NADH-dependent fumarate reductase (Tb927.5.930) in Trypanosoma brucei

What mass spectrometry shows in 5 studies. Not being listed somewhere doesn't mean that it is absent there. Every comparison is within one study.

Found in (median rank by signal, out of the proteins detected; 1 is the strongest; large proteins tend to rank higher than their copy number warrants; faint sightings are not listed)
cultured cells | no. 380 of 3700 (4 studies, 120 to 650)
bloodstream form | no. 770 of 3900 (1 study)

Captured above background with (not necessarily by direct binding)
CARP3-BirA* proximity labelling vs control, in streptavidin pull-downs from Trypanosoma brucei bloodstream forms: quantified only in CARP3-BirA* (n=3)